## Drosophila melanogaster CT39634 Uncharacterized protein, isoform B [Q7KUK9]

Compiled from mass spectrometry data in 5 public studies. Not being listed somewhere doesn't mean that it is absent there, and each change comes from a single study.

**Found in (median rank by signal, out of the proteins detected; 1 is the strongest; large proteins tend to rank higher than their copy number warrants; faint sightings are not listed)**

- head [no. 2300 of 5300 (3 studies, 1500 to 2800)]
- prepupa [no. 2900 of 6900 (1 study)]
- larva [no. 3100 of 5100 (2 studies, 3100 to 3200)]

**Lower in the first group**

- whole third instar Drosophila melanogaster larvae | POLγ exonuclease-deficient mtDNA mutator vs tamas wild-type control | 2.4x (n=4)